**attf-2 – AT hook Transcription Factor family in Caenorhabditis elegans**

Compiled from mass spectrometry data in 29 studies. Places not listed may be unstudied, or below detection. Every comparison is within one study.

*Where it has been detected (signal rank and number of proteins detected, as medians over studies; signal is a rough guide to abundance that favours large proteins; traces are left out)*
• whole organism — no. 360 of 3800 (7 studies, 170 to 960)
• gonad — no. 360 of 2500 (1 study)
• whole animal — no. 610 of 4700 (4 studies, 420 to 1400)
• adult worm — no. 570 of 2100 (1 study)
• dauer larva — no. 720 of 3100 (1 study)
• germline — no. 360 of 720 (1 study)
• whole body — no. 950 of 4900 (6 studies, 490 to 1500)
• embryo — no. 640 of 1900 (1 study)
• L4 larva — no. 680 of 1700 (1 study)
• larva — no. 1100 of 3300 (1 study)
• whole worm — no. 810 of 1400 (1 study)
• young adult — no. 1800 of 5200 (2 studies, 1200 to 2400)
• intestine — no. 1500 of 2200 (1 study)

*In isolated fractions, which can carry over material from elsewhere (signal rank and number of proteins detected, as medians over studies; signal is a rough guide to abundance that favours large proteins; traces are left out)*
• larva, soluble fraction — no. 210 of 790 (1 study)
• whole-animal lysate, soluble fraction — no. 630 of 4000 (1 study)

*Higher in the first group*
• single whole adult Caenorhabditis elegans worms | adult day 10 vs adult day 1 | 1.6× (n=10)
• single whole adult Caenorhabditis elegans worms | adult day 10 vs adult day 5 | 1.8× (n=10)
• whole L1 larvae of Caenorhabditis elegans (wild type N2) | UV-B (60 mJ/cm2, 6 h) vs mock treatment | 1.8× (n=5)
• whole L1 larvae of Caenorhabditis elegans lin-52(n771) mutants | UV-B (60 mJ/cm2, 6 h) vs mock treatment | 1.9× (n=5)
• whole adult C. elegans worms | day 5 vs day 1 of adulthood, wild type | 2.9× (n=4)
• whole adult C. elegans worms | day 15 vs day 1 of adulthood, wild type | 1.6× (n=4)

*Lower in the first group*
• whole daf-2(e1370) mutant Caenorhabditis elegans larvae | L3 larvae (exiting dauer) vs dauer larvae | 2.4× (n=3)
• whole day 5 adult Caenorhabditis elegans worms | rpn-6 RNAi vs empty vector RNAi | 1.6× (n=3)

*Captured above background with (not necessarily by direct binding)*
• streptavidin pull-downs of biotinylated proteins from whole Caenorhabditis elegans animals | DAF-16::TurboID pull-down vs control line pull-down, wild-type background | 39× (n=3)
• streptavidin pull-downs of biotinylated proteins from whole Caenorhabditis elegans animals | DAF-16::TurboID pull-down in daf-2(e1370) vs control line pull-down | 250× (n=3)

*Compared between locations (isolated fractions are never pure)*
• Caenorhabditis elegans | gonad vs intestine, single-worm tissue | 16× higher (n=6)
• Caenorhabditis elegans | gonad vs intestine, tissue pooled from five worms | 4.7× higher (n=4)
• Caenorhabditis elegans | gonad vs intestine | 17× higher (n=3)